Danio rerio vps28 – Vacuolar protein sorting-associated protein 28 homolog

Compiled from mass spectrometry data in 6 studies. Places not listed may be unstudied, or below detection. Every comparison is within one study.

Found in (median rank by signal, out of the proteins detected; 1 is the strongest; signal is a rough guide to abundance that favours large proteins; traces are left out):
embryo: rank 1200 of 3800 (1 study)
PAC2 cells: rank 2600 of 6400 (1 study)
liver: rank 2600 of 5200 (1 study)
larval trunk: rank 3100 of 5700 (1 study)
sperm: rank 2900 of 4700 (1 study)
ventricle: rank 3300 of 5000 (1 study)
atrium: rank 3500 of 5300 (1 study)